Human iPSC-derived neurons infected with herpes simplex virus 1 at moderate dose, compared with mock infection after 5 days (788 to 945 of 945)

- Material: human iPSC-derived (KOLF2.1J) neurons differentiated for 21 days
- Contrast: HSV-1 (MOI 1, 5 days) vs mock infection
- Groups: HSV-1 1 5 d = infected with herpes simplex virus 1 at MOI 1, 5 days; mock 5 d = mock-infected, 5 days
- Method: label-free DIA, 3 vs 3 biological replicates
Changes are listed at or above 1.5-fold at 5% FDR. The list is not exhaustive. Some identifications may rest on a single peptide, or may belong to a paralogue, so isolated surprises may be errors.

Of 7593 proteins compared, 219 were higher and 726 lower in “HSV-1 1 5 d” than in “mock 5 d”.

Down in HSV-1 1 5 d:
gene,fold,same direction in
SCN2B,1.6x,3/3
IAH1,1.6x,3/3
ARFGAP3,1.6x,3/3
CYRIB,1.6x,3/3
UTP25,1.6x,3/3
CCDC92,1.6x,3/3
RRP15,1.6x,3/3
PCDHA6/PCDHA8,1.6x,3/3
CLN5,1.6x,3/3
GABRA3,1.6x,3/3
YWHAE,1.6x,3/3
CNOT4,1.6x,3/3
PALM2AKAP2,1.6x,3/3
PPP1R14A,1.6x,3/3
MRTFB/MRTFA/MYOCD,1.6x,3/3
RNF25,1.6x,3/3
NUTF2,1.6x,3/3
SLC25A53,1.6x,3/3
PIN4,1.6x,3/3
PPP1R10,1.6x,3/3
WDTC1,1.6x,3/3
PDXP,1.6x,3/3
CPE,1.6x,3/3
ADPRS,1.6x,3/3
ASPHD1,1.6x,3/3
UBXN2B,1.6x,3/3
PLEKHH3,1.6x,3/3
LSM8,1.6x,3/3
URGCP,1.6x,3/3
MAP3K12,1.6x,3/3
SEMA4G,1.6x,3/3
FCHSD1,1.6x,3/3
OLFM2,1.6x,3/3
ATP6AP1,1.6x,3/3
SDK1,1.6x,3/3
UCHL3,1.6x,3/3
YKT6,1.6x,3/3
C1orf198,1.6x,3/3
LSM4,1.6x,3/3
UBA52/RPS27A/UBB/…,1.6x,3/3
CADM1,1.6x,3/3
FAM3C,1.6x,3/3
PSMF1,1.6x,3/3
SLC38A1,1.6x,3/3
ACP2,1.6x,3/3
NLGN4X/NLGN4Y,1.6x,3/3
ENO2,1.6x,3/3
SLC2A1,1.6x,3/3
MRPL55,1.6x,3/3
ANK2,1.6x,3/3
CCDC6,1.6x,3/3
FUCA1,1.6x,3/3
SF3B2,1.6x,3/3
RTN4,1.6x,3/3
TXN,1.6x,3/3
SLC11A2,1.6x,3/3
DPP7,1.6x,3/3
CACNA1E,1.6x,3/3
MAN2B2,1.6x,3/3
COX15,1.6x,3/3
PPP1R12A,1.6x,3/3
BACE1,1.6x,3/3
DLG3,1.6x,3/3
CNOT3,1.6x,3/3
PRKDC,1.6x,3/3
ZDHHC9,1.6x,3/3
RBM42,1.6x,3/3
MDH1,1.6x,3/3
NOSIP,1.6x,3/3
SCD,1.6x,3/3
SHANK3,1.6x,3/3
SCG3,1.6x,3/3
C11orf54,1.6x,3/3
MRPS15,1.6x,3/3
ERC2,1.6x,3/3
HECTD1,1.6x,3/3
PPP1R9A,1.6x,3/3
ENO1,1.6x,3/3
MCAM,1.6x,3/3
CALM3/CALM1/CALM2,1.6x,3/3
PLCB4,1.6x,3/3
RCHY1,1.6x,3/3
JMJD7,1.6x,3/3
LINGO1,1.6x,3/3
TSPAN31/TSPAN13,1.6x,3/3
SIAE,1.6x,3/3
PEPD,1.5x,3/3
HABP4,1.5x,3/3
SYBU,1.5x,3/3
PCDHA3/PCDHA7/PCDHA6/…,1.5x,3/3
MRPS35,1.5x,3/3
RND3,1.5x,3/3
MAPRE3,1.5x,3/3
ABLIM1,1.5x,3/3
GABARAP/GABARAPL2/GABARAPL1,1.5x,3/3
ZYX,1.5x,3/3
KCNJ5/KCNJ3,1.5x,3/3
IK,1.5x,3/3
CRIP2,1.5x,3/3
SUGP1,1.5x,3/3
UBE3A,1.5x,3/3
SLC7A1,1.5x,3/3
HLTF,1.5x,3/3
EIF1AY,1.5x,2/2
SCRN1,1.5x,3/3
CETN2,1.5x,3/3
GDI1,1.5x,3/3
KCTD21/KCTD1,1.5x,3/3
MIB2,1.5x,3/3
STAMBPL1,1.5x,3/3
CADM2,1.5x,3/3
SCGN,1.5x,3/3
GSTCD,1.5x,3/3
PPP1R16A,1.5x,3/3
HEXB,1.5x,3/3
NR2C2,1.5x,3/3
PEDS1,1.5x,3/3
MAP1A,1.5x,3/3
ESRRG,1.5x,3/3
SELENOH,1.5x,3/3
PGM2L1,1.5x,3/3
SLC23A2,1.5x,3/3
COTL1,1.5x,3/3
PTS,1.5x,3/3
EIF3G,1.5x,3/3
SGF29,1.5x,3/3
LHPP,1.5x,3/3
NOP16,1.5x,3/3
EIF4G2,1.5x,3/3
MTO1,1.5x,3/3
SCPEP1,1.5x,3/3
BIN1,1.5x,3/3
FTSJ3,1.5x,3/3
HAGH,1.5x,3/3
LRFN1,1.5x,3/3
NECAB2,1.5x,3/3
NUDCD3,1.5x,3/3
ATG13,1.5x,3/3
PAK3,1.5x,3/3
KCMF1,1.5x,3/3
UBAP2L,1.5x,3/3
TIMP2,1.5x,3/3
TMEM178B,1.5x,3/3
PLCXD3,1.5x,3/3
NRP2,1.5x,3/3
ADD1,1.5x,3/3
PGAM1,1.5x,3/3
CELF3/CELF4,1.5x,3/3
SART1,1.5x,3/3
LSM3,1.5x,3/3
SF3B4,1.5x,3/3
ATG16L1,1.5x,3/3
SEMA6D,1.5x,3/3
ALDOA,1.5x,3/3
DLG1,1.5x,3/3
BBS9,1.5x,2/2
MB21D2,1.5x,3/3
IMPA1,1.5x,3/3